**Bos taurus Endothelial differentiation-related factor 1 (EDF1) [Q3T0V7]**

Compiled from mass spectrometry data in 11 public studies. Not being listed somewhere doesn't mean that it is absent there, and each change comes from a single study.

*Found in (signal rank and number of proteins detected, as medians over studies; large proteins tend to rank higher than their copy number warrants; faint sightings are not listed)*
myoblasts | no. 810 of 4800 (1 study)
testis | no. 850 of 4400 (1 study)
rumen wall | no. 360 of 560 (1 study)
MDBK cells | no. 1100 of 3100 (1 study)
MDBK cells (Bos taurus with Caprine alphaherpesvirus 1) | no. 1100 of 3100 (1 study)
cumulus cells | no. 1000 of 2100 (1 study)
rumen epithelium | no. 1300 of 3000 (1 study)
anterior pituitary | no. 1900 of 3800 (1 study)
granulosa cells | no. 2700 of 4100 (1 study)
arcuate nucleus | no. 2800 of 4300 (1 study)
kidney | no. 3200 of 5200 (1 study)

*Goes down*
conventional differentiation medium vs undifferentiated myoblasts in myoblast medium, in primary bovine myoblast lines derived from skeletal muscle and expanded in culture: 2x (n=2)

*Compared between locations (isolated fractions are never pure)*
outer cortex region 2 vs inner cortex, in insoluble fraction of lens cortex fiber cells from bovine lenses: 2x higher (n=4)